## Whole-cell proteome of an unclassified Chromatiaceae isolate (SS13) from a high-altitude Andean lake

Isolate SS13 is a bacterium cultured from water of a high-altitude lake in the Chilean Altiplano. It was grown in liquid medium and its cellular proteins were digested and analysed by shotgun mass spectrometry. Its taxonomy is unresolved: marker proteins place it between the genera Arsukibacterium and Alishewanella, so it may represent a new genus. Peptides were matched both to proteins of sequenced Rheinheimera relatives and to proteins predicted from the isolate's own genome sequence.

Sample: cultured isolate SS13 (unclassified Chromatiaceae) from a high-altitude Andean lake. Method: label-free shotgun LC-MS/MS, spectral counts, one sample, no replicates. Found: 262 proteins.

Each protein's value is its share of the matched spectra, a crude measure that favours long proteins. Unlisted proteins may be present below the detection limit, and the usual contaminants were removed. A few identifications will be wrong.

symbol	protein	organism	amount (%)
groL	Chaperonin GroEL	Arsukibacterium indicum	4.3
tuf	Elongation factor Tu	Arsukibacterium indicum	3.3
groEL	Chaperonin GroEL	Rheinheimera pacifica	3.2
rpoB	DNA-directed RNA polymerase subunit beta	Arsukibacterium indicum	2
rpoC	DNA-directed RNA polymerase subunit beta'	Arsukibacterium indicum	1.9
dnaK	Chaperone protein DnaK	Rheinheimera pacifica	1.8
SAMN05660691_02545	Alanine dehydrogenase	Rheinheimera pacifica	1.8
atpA	ATP synthase subunit alpha	Arsukibacterium indicum	1.5
atpD	ATP synthase subunit beta	Arsukibacterium indicum	1.5
KQY15_01560	Uncharacterized protein	Arsukibacterium indicum	1.4
J2W69_000768	Small ribosomal subunit protein bS1	Rheinheimera soli	1.2
SAMN05660691_01840	Pyruvate dehydrogenase E1 component	Rheinheimera pacifica	1.1
rpoA	DNA-directed RNA polymerase subunit alpha	Rheinheimera pacifica	1.1
SAMN05660691_01838	Dihydrolipoyl dehydrogenase	Rheinheimera pacifica	1.1
rplC	Large ribosomal subunit protein uL3	Arsukibacterium indicum	0.98
SAMN05660691_01346	4-hydroxyphenylpyruvate dioxygenase	Rheinheimera pacifica	0.94
rplE	Large ribosomal subunit protein uL5	Rheinheimera soli	0.94
gltA	Citrate synthase	Arsukibacterium indicum	0.83
SAMN05660691_01809	Aconitate hydratase B	Rheinheimera pacifica	0.83
rplB	Large ribosomal subunit protein uL2	Arsukibacterium indicum	0.79
htpG	Chaperone protein HtpG	Rheinheimera pacifica	0.79
ahpC	Alkyl hydroperoxide reductase C	Arsukibacterium indicum	0.79
rho	Transcription termination factor Rho	Arsukibacterium indicum	0.79
pnp	Polyribonucleotide nucleotidyltransferase	Rheinheimera pacifica	0.76
odhB	Dihydrolipoyllysine-residue succinyltransferase component of 2-oxoglutarate dehydrogenase complex	Arsukibacterium indicum	0.68
deaD	ATP-dependent RNA helicase DeaD	Rheinheimera pacifica	0.68
lon	Lon protease	Rheinheimera pacifica	0.64
SAMN05660691_01986	Glutamate dehydrogenase	Rheinheimera pacifica	0.64
rpsG	Small ribosomal subunit protein uS7	Arsukibacterium indicum	0.64
putA	Bifunctional protein PutA	Arsukibacterium indicum	0.64
SAMN05660691_02358	Succinate dehydrogenase flavoprotein subunit	Rheinheimera pacifica	0.6
fusA2	Elongation factor G 2	Pseudoalteromonas translucida	0.6
prs	Ribose-phosphate pyrophosphokinase	Arsukibacterium indicum	0.6
rplN	Large ribosomal subunit protein uL14	Arsukibacterium indicum	0.57
SAMN05660691_01839	Acetyltransferase component of pyruvate dehydrogenase complex	Rheinheimera pacifica	0.57
KQY15_02900	Cold-shock protein	Arsukibacterium indicum	0.57
rpsJ	Small ribosomal subunit protein uS10	Arsukibacterium indicum	0.53
atpA	ATP synthase subunit alpha	Rheinheimera pacifica	0.53
rplA	Large ribosomal subunit protein uL1	Rheinheimera soli	0.49
A0A1H6NQ07	Small ribosomal subunit protein uS4	Rheinheimera pacifica	0.49
SAMN05660691_03610	Superoxide dismutase	Rheinheimera pacifica	0.49
rpsC	Small ribosomal subunit protein uS3	Arsukibacterium indicum	0.49
SAMN05660691_02359	Succinate dehydrogenase iron-sulfur subunit	Rheinheimera pacifica	0.45
rpsB	Small ribosomal subunit protein uS2	Arsukibacterium indicum	0.45
pckA	Phosphoenolpyruvate carboxykinase (ATP)	Rheinheimera pacifica	0.45
KQY15_04820	oxoglutarate dehydrogenase (succinyl-transferring)	Arsukibacterium indicum	0.45
clpB	Chaperone protein ClpB	Rheinheimera pacifica	0.45
rplD	Large ribosomal subunit protein uL4	Arsukibacterium indicum	0.45
rpsE	Small ribosomal subunit protein uS5	Rheinheimera pacifica	0.45
SAMN05660691_01347	Homogentisate 1,2-dioxygenase	Rheinheimera pacifica	0.45
purA	Adenylosuccinate synthetase	Arsukibacterium indicum	0.42
eno	Enolase	Arsukibacterium indicum	0.42
guaA	GMP synthase [glutamine-hydrolyzing]	Rheinheimera pacifica	0.42
secA	Protein translocase subunit SecA	Rheinheimera pacifica	0.42
SAMN05660691_01408	Dipeptidyl-peptidase	Rheinheimera pacifica	0.42
mdh	Malate dehydrogenase	Rheinheimera pacifica	0.42
SAMN05660691_01575	Isocitrate dehydrogenase	Rheinheimera pacifica	0.38
lysS	Lysine--tRNA ligase	Rheinheimera pacifica	0.38
rpsS	Small ribosomal subunit protein uS19	Arsukibacterium indicum	0.38
rplX	Large ribosomal subunit protein uL24	Arsukibacterium indicum	0.38
tig	Trigger factor	Arsukibacterium indicum	0.38
pyrH	Uridylate kinase	Rheinheimera pacifica	0.38
rplS	Large ribosomal subunit protein bL19	Arsukibacterium indicum	0.38
gyrA	DNA gyrase subunit A	Arsukibacterium indicum	0.38
sucD	Succinate--CoA ligase	Paraglaciecola mesophila	0.38
SAMN05660691_03570	Two-component system, OmpR family, aerobic respiration control protein ArcA	Rheinheimera pacifica	0.38
glyA	Serine hydroxymethyltransferase	Rheinheimera pacifica	0.38
dapD	2,3,4,5-tetrahydropyridine-2,6-dicarboxylate N-succinyltransferase	Rheinheimera soli	0.38
KQY15_15375	M3 family metallopeptidase	Arsukibacterium indicum	0.38
atpG	ATP synthase gamma chain	Arsukibacterium indicum	0.38
secB	Protein-export protein SecB	Arsukibacterium indicum	0.34
rpmB	Large ribosomal subunit protein bL28	Arsukibacterium indicum	0.34
lpdA	Dihydrolipoyl dehydrogenase	Arsukibacterium indicum	0.34
glnA	Glutamine synthetase	Arsukibacterium indicum	0.34
SAMN05660691_01255	methylmalonate-semialdehyde dehydrogenase (CoA acylating)	Rheinheimera pacifica	0.34
infB	Translation initiation factor IF-2	Rheinheimera pacifica	0.34
groS	Co-chaperonin GroES	Haemophilus influenzae	0.34
mreB	Cell shape-determining protein MreB	Rheinheimera pacifica	0.34
guaB	Inosine-5'-monophosphate dehydrogenase	Arsukibacterium indicum	0.34
SAMN05660691_00413	Biotin carboxylase	Rheinheimera pacifica	0.34
ndk	Nucleoside diphosphate kinase	Rheinheimera pacifica	0.34
SAMN05660691_00749	Regulator of protease activity HflC, stomatin/prohibitin superfamily	Rheinheimera pacifica	0.34
rplI	Large ribosomal subunit protein bL9	Arsukibacterium indicum	0.3
sucC	Succinate--CoA ligase [ADP-forming] subunit beta	Escherichia coli	0.3
SAMN05660691_00619	Fe(3+) dicitrate transport protein	Rheinheimera pacifica	0.3
hupB	DNA-binding protein HU-beta	Arsukibacterium indicum	0.3
dnaJ	Chaperone protein DnaJ	Rheinheimera pacifica	0.3
bipA	Large ribosomal subunit assembly factor BipA	Rheinheimera pacifica	0.3
rplK	Large ribosomal subunit protein uL11	Rheinheimera pacifica	0.3
SAMN05660691_00435	Protein HflC	Rheinheimera pacifica	0.3
rpsI	Small ribosomal subunit protein uS9	Rheinheimera pacifica	0.3
KQY15_05355	Acyl-CoA dehydrogenase family protein	Arsukibacterium indicum	0.3
KQY15_06830	Efflux RND transporter permease subunit	Arsukibacterium indicum	0.3
rpsH	Small ribosomal subunit protein uS8	Arsukibacterium indicum	0.3
frr	Ribosome-recycling factor	Arsukibacterium indicum	0.26
cysK	cysteine synthase	Arsukibacterium indicum	0.26
prpC	Citrate synthase	Arsukibacterium indicum	0.26
ftsH	ATP-dependent zinc metalloprotease FtsH	Rheinheimera pacifica	0.26
rplF	Large ribosomal subunit protein uL6	Arsukibacterium indicum	0.26
J2W69_001141	4-hydroxy-tetrahydrodipicolinate synthase	Rheinheimera soli	0.26
acpP	Acyl carrier protein	Arsukibacterium indicum	0.26
SAMN05660691_03659	Outer membrane protein	Rheinheimera pacifica	0.26
dnaK	Chaperone protein DnaK	Arsukibacterium indicum	0.26
rplV	Large ribosomal subunit protein uL22	Rheinheimera pacifica	0.26
gcvP	Glycine dehydrogenase (decarboxylating)	Rheinheimera pacifica	0.26
aceE	Pyruvate dehydrogenase E1 component	Arsukibacterium indicum	0.26
hslU	ATP-dependent protease ATPase subunit HslU	Arsukibacterium indicum	0.26
SAMN05660691_03848	Fumarate hydratase class I	Rheinheimera pacifica	0.26
KQY15_05375	Isovaleryl-CoA dehydrogenase, mitochondrial	Arsukibacterium indicum	0.26
KQY15_08210	Peptidase M13	Arsukibacterium indicum	0.26
fusA	Elongation factor G	Arsukibacterium indicum	0.26
KQY15_11720	Glyceraldehyde-3-phosphate dehydrogenase	Arsukibacterium indicum	0.26
purL	Phosphoribosylformylglycinamidine synthase	Arsukibacterium indicum	0.26
rplQ	Large ribosomal subunit protein bL17	Arsukibacterium indicum	0.26
tuf2	Elongation factor Tu 2	Pseudoalteromonas translucida	0.26
glyS	Glycine--tRNA ligase beta subunit	Rheinheimera pacifica	0.26
atpF	ATP synthase subunit b	Rheinheimera pacifica	0.26
rplY	Large ribosomal subunit protein bL25	Rheinheimera pacifica	0.23
grpE	Protein GrpE	Arsukibacterium indicum	0.23
rplU	Large ribosomal subunit protein bL21	Pseudoalteromonas translucida	0.23
rplW	Large ribosomal subunit protein uL23	Arsukibacterium indicum	0.23
ppa	Inorganic pyrophosphatase	Arsukibacterium indicum	0.23
htpG	Chaperone protein HtpG	Arsukibacterium indicum	0.23
rplM	Large ribosomal subunit protein uL13	Arsukibacterium indicum	0.23
rplJ	Large ribosomal subunit protein uL10	Rheinheimera pacifica	0.23
nqrA	Na(+)-translocating NADH-quinone reductase subunit A	Rheinheimera pacifica	0.23
nusA	Transcription termination/antitermination protein NusA	Arsukibacterium indicum	0.23
glmS	Glutamine--fructose-6-phosphate aminotransferase [isomerizing]	Rheinheimera soli	0.23
rne	Ribonuclease E	Rheinheimera pacifica	0.23
KQY15_02950	Fumarylacetoacetate hydrolase family protein	Arsukibacterium indicum	0.23
rplR	Large ribosomal subunit protein uL18	Arsukibacterium indicum	0.23
KQY15_02085	Flagellin	Arsukibacterium indicum	0.23
tsf	Elongation factor Ts	Rheinheimera pacifica	0.23
pyrG	CTP synthase	Rheinheimera pacifica	0.23
SAMN05660691_02051	Starvation-inducible DNA-binding protein	Rheinheimera pacifica	0.23
gcvT	Aminomethyltransferase	Rheinheimera pacifica	0.23
SAMN05660691_01263	3-oxoacid CoA-transferase subunit A	Rheinheimera pacifica	0.23
kbl	2-amino-3-ketobutyrate coenzyme A ligase	Rheinheimera pacifica	0.19
SAMN05660691_00434	Protein HflK	Rheinheimera pacifica	0.19
der	GTPase Der	Arsukibacterium indicum	0.19
tviB	Vi polysaccharide biosynthesis UDP-N-acetylglucosamine C-6 dehydrogenase TviB	Arsukibacterium indicum	0.19
rpsP	Small ribosomal subunit protein bS16	Arsukibacterium indicum	0.19
rpsR	Small ribosomal subunit protein bS18	Arsukibacterium indicum	0.19
KQY15_12030	NAD-glutamate dehydrogenase	Arsukibacterium indicum	0.19
ppsA	Phosphoenolpyruvate synthase	Arsukibacterium indicum	0.19
KQY15_14945	Cytochrome c4	Arsukibacterium indicum	0.19
KQY15_01805	Chemotaxis protein CheW	Arsukibacterium indicum	0.19
rpsM	Small ribosomal subunit protein uS13	Arsukibacterium indicum	0.19
nrdA	Ribonucleoside-diphosphate reductase	Arsukibacterium indicum	0.19
glmM	Phosphoglucosamine mutase	Arsukibacterium indicum	0.19
metK	S-adenosylmethionine synthase	Arsukibacterium indicum	0.19
SAMN05660691_03398	oligopeptidase A	Rheinheimera pacifica	0.19
asnS	Asparagine--tRNA ligase	Rheinheimera pacifica	0.19
SAMN05660691_01570	Adenylosuccinate lyase	Rheinheimera pacifica	0.19
SAMN05660691_02548	Cold shock protein (Beta-ribbon, CspA family)	Rheinheimera pacifica	0.19
rplO	Large ribosomal subunit protein uL15	Rheinheimera pacifica	0.19
pspA	Phage shock protein PspA	Arsukibacterium indicum	0.19
rpsF	Small ribosomal subunit protein bS6	Arsukibacterium indicum	0.19
KQY15_07005	Aspartate/tyrosine/aromatic aminotransferase	Arsukibacterium indicum	0.19
speA	Biosynthetic arginine decarboxylase	Arsukibacterium indicum	0.19
KQY15_16970	Amidohydrolase	Arsukibacterium indicum	0.19
SAMN05660691_02455	30S ribosomal protein S1	Rheinheimera pacifica	0.19
rpmC	Large ribosomal subunit protein uL29	Arsukibacterium indicum	0.15
hfq	RNA-binding protein Hfq	Arsukibacterium indicum	0.15
petA	Ubiquinol-cytochrome c reductase iron-sulfur subunit	Arsukibacterium indicum	0.15
KQY15_13300	Malate dehydrogenase	Arsukibacterium indicum	0.15
KQY15_12265	Tellurite resistance TerB family protein	Arsukibacterium indicum	0.15
KQY15_03315	TonB-dependent receptor	Arsukibacterium indicum	0.15
argD	Acetylornithine aminotransferase	Rheinheimera pacifica	0.15
nusG	Transcription termination/antitermination protein NusG	Arsukibacterium indicum	0.15
rpsK	Small ribosomal subunit protein uS11	Idiomarina loihiensis	0.15
hslV	ATP-dependent protease subunit HslV	Idiomarina loihiensis	0.15
rplP	Large ribosomal subunit protein uL16	Arsukibacterium indicum	0.15
trxA	Thioredoxin	Arsukibacterium indicum	0.15
pal	Peptidoglycan-associated lipoprotein	Arsukibacterium indicum	0.15
SAMN05660691_02111	Outer membrane protein	Rheinheimera pacifica	0.15
ychF	Ribosome-binding ATPase YchF	Rheinheimera pacifica	0.15
SAMN05660691_01485	DUF2383 domain-containing protein	Rheinheimera pacifica	0.15
hupB	DNA-binding protein HU-beta	Escherichia coli	0.15
ndk	Nucleoside diphosphate kinase	Arsukibacterium indicum	0.15
SAMN05660691_03810	Branched-chain-amino-acid aminotransferase	Rheinheimera pacifica	0.15
SAMN05660691_03814	Peptidyl-dipeptidase Dcp	Rheinheimera pacifica	0.15
SAMN05660691_02664	Chemotaxis protein CheA	Rheinheimera pacifica	0.15
nqrF	Na(+)-translocating NADH-quinone reductase subunit F	Rheinheimera pacifica	0.15
SAMN05660691_00309	Phosphate regulon transcriptional regulatory protein PhoB	Rheinheimera pacifica	0.15
gyrB	DNA gyrase subunit B	Rheinheimera pacifica	0.15
SAMN05660691_00947	Peptidyl-prolyl cis-trans isomerase	Rheinheimera pacifica	0.15
SAMN05660691_01259	3-methylcrotonyl-CoA carboxylase beta subunit	Rheinheimera pacifica	0.15
SAMN05660691_01432	Septum site-determining protein MinD	Rheinheimera pacifica	0.15
astD	N-succinylglutamate 5-semialdehyde dehydrogenase	Rheinheimera pacifica	0.15
hutU	Urocanate hydratase	Rheinheimera pacifica	0.15
hutH	Histidine ammonia-lyase	Rheinheimera pacifica	0.15
ftsA	Cell division protein FtsA	Rheinheimera pacifica	0.15
SAMN05660691_02804	serine-type D-Ala-D-Ala carboxypeptidase	Rheinheimera pacifica	0.15
ppc	Phosphoenolpyruvate carboxylase	Rheinheimera pacifica	0.15
acnD	aconitate hydratase	Arsukibacterium indicum	0.15
carB	Carbamoyl phosphate synthase large chain	Arsukibacterium indicum	0.15
rpoD	RNA polymerase sigma factor RpoD	Arsukibacterium indicum	0.15
rpsE	Small ribosomal subunit protein uS5	Arsukibacterium indicum	0.15
SAMN05660691_01556	Fructose-1,6-bisphosphate aldolase	Rheinheimera pacifica	0.15
SAMN05660691_00636	Peptidase family M13	Rheinheimera pacifica	0.15
J2W69_000877	Alanine dehydrogenase	Rheinheimera soli	0.15
hslU	ATP-dependent protease ATPase subunit HslU	Escherichia coli	0.15
rpoC	DNA-directed RNA polymerase subunit beta'	Rheinheimera soli	0.15
phoU	Phosphate-specific transport system accessory protein PhoU	Arsukibacterium indicum	0.15
KQY15_16425	Aspartate carbamoyltransferase	Arsukibacterium indicum	0.15
rpmA	Large ribosomal subunit protein bL27	Arsukibacterium indicum	0.15
wecB	UDP-N-acetylglucosamine 2-epimerase (non-hydrolyzing)	Arsukibacterium indicum	0.11
KQY15_01565	Type II/III secretion system secretin-like domain-containing protein	Arsukibacterium indicum	0.11
rplL	Large ribosomal subunit protein bL12	Pseudoalteromonas translucida	0.11
J2W69_003958	Dipeptidase D	Rheinheimera soli	0.11
pgk	Phosphoglycerate kinase	Rheinheimera soli	0.11
rpmG	Large ribosomal subunit protein bL33	Arsukibacterium indicum	0.11
KQY15_11945	2-oxoisovalerate dehydrogenase subunit alpha	Arsukibacterium indicum	0.11
rpsU	Small ribosomal subunit protein bS21	Arsukibacterium indicum	0.11
rpoA	DNA-directed RNA polymerase subunit alpha	Arsukibacterium indicum	0.11
deaD	ATP-dependent RNA helicase DeaD	Arsukibacterium indicum	0.11
groEL	Chaperonin GroEL	Pseudoalteromonas translucida	0.11
rplN	Large ribosomal subunit protein uL14	Rheinheimera soli	0.11
SAMN05660691_02360	2-oxoglutarate dehydrogenase E1 component	Rheinheimera pacifica	0.11
J2W69_000512	oxoglutarate dehydrogenase (succinyl-transferring)	Rheinheimera soli	0.11
rplJ	Large ribosomal subunit protein uL10	Arsukibacterium indicum	0.11
tig	Trigger factor	Rheinheimera pacifica	0.11
KQY15_05365	Acetyl-CoA C-acyltransferase	Arsukibacterium indicum	0.11
rplO	Large ribosomal subunit protein uL15	Colwellia psychrerythraea	0.11
SAMN05660691_01560	Biopolymer transport protein ExbD	Rheinheimera pacifica	0.11
rplL	Large ribosomal subunit protein bL12	Rheinheimera pacifica	0.11
FX988_01223	Vitamin B12 transporter BtuB	Paraglaciecola mesophila	0.11
gcvP	Glycine dehydrogenase (decarboxylating)	Arsukibacterium indicum	0.11
A0A1H6JJX2	Arginine decarboxylase	Rheinheimera pacifica	0.11
rplT	Large ribosomal subunit protein bL20	Escherichia coli	0.11
lipA	Lipoyl synthase	Rheinheimera soli	0.11
lon	Lon protease	Arsukibacterium indicum	0.11
SAMN05660691_00007	Acyl-peptide hydrolase	Rheinheimera pacifica	0.11
SAMN05660691_01153	Predicted amidohydrolase	Rheinheimera pacifica	0.11
proA	Gamma-glutamyl phosphate reductase	Rheinheimera pacifica	0.11
SAMN05660691_01180	Multidrug efflux pump	Rheinheimera pacifica	0.11
SAMN05660691_01344	Putative pterin-4-alpha-carbinolamine dehydratase	Rheinheimera pacifica	0.11
ftsZ	Cell division protein FtsZ	Rheinheimera pacifica	0.11
accA	Acetyl-coenzyme A carboxylase carboxyl transferase subunit alpha	Rheinheimera pacifica	0.11
lepA	Elongation factor 4	Rheinheimera pacifica	0.11
tolB	Tol-Pal system protein TolB	Rheinheimera pacifica	0.11
sthA	Soluble pyridine nucleotide transhydrogenase	Rheinheimera pacifica	0.11
adk	Adenylate kinase	Rheinheimera pacifica	0.11
pheS	Phenylalanine--tRNA ligase alpha subunit	Rheinheimera pacifica	0.11
purC	Phosphoribosylaminoimidazole-succinocarboxamide synthase	Rheinheimera pacifica	0.11
asd	Aspartate-semialdehyde dehydrogenase	Arsukibacterium indicum	0.11
accD	Acetyl-coenzyme A carboxylase carboxyl transferase subunit beta	Arsukibacterium indicum	0.11
fabB	3-oxoacyl-[acyl-carrier-protein] synthase 1	Arsukibacterium indicum	0.11
bamA	Outer membrane protein assembly factor BamA	Arsukibacterium indicum	0.11
KQY15_05405	CoA transferase subunit B	Arsukibacterium indicum	0.11
KQY15_08135	Methyl-accepting chemotaxis protein	Arsukibacterium indicum	0.11
minE	Cell division topological specificity factor	Arsukibacterium indicum	0.11
glnB	Nitrogen regulatory protein P-II	Arsukibacterium indicum	0.11
gap	Type I glyceraldehyde-3-phosphate dehydrogenase	Arsukibacterium indicum	0.11
KQY15_11950	Alpha-ketoacid dehydrogenase subunit beta	Arsukibacterium indicum	0.11
KQY15_16915	TIGR00153 family protein	Arsukibacterium indicum	0.11
rhlB	ATP-dependent RNA helicase RhlB	Arsukibacterium indicum	0.11
J2W69_000239	UDP-glucose 6-dehydrogenase	Rheinheimera soli	0.11
J2W69_001181	Phosphate transport system ATP-binding protein	Rheinheimera soli	0.11
J2W69_002466	Transketolase	Rheinheimera soli	0.11
IL1858	TonB system biopolymer transport component	Idiomarina loihiensis	0.11

The most abundant proteins include the chaperonin GroEL, elongation factor Tu, RNA polymerase subunits, DnaK, ATP synthase, ribosomal proteins and enzymes of pyruvate oxidation and the citric acid cycle. The study took the prominence of GroEL and other chaperones as a sign of suboptimal culture conditions. Enzymes of tyrosine breakdown, 4-hydroxyphenylpyruvate dioxygenase and homogentisate 1,2-dioxygenase, also rank fairly high. Since proteins are named after homologues in related species, a single protein can appear more than once, as GroEL and ATP synthase alpha do here. Values are each protein's share of the spectral counts in a single sample, not absolute amounts.